Title: Staphylococcus aureus Glyoxalase family protein (SAUSA300_2461)

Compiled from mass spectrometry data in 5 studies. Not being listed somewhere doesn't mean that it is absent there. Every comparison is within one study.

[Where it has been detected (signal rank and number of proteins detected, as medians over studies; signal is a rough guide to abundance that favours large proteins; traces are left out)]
• cultured cells — rank 1200 of 1900 (3 studies, 1000 to 1300)

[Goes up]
• 500 µM 2,2-dipyridyl (6 h) vs untreated, in Staphylococcus aureus USA300 LAC wild-type cells grown in TSB: 1.8x (n=3)
• 6 µM L15 (5 h) vs DMSO, in Staphylococcus aureus USA300 Lac (JE2) cells: 1.6x (n=4)
• 6 h vs 3 h of growth, in cells of Staphylococcus aureus USA300 LAC grown in TSB: 1.8x (n=4)
• 16 h vs 3 h of growth, in cells of Staphylococcus aureus USA300 LAC grown in TSB: 3x (n=4)
• 6 h vs 3 h of growth, in secreted proteins from Staphylococcus aureus USA300 LAC cultures grown in TSB: 1.7x (n=4)
• 16 h vs 3 h of growth, in secreted proteins from Staphylococcus aureus USA300 LAC cultures grown in TSB: 2.7x (n=4)
• growth on bovine serum vs growth on BHI, in Staphylococcus aureus JE2 (MRSA) cultures grown on agar: 3.9x (n=5)

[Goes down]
• Stk1 (pknB) disruption vs control sdrE disruption, in Staphylococcus aureus USA300 JE2 transposon mutants grown overnight in Todd Hewitt broth: 1.8x (n=4)
• growth in milk vs growth on bovine serum, in Staphylococcus aureus JE2 (MRSA) cultures grown on agar: 8.8x (n=5)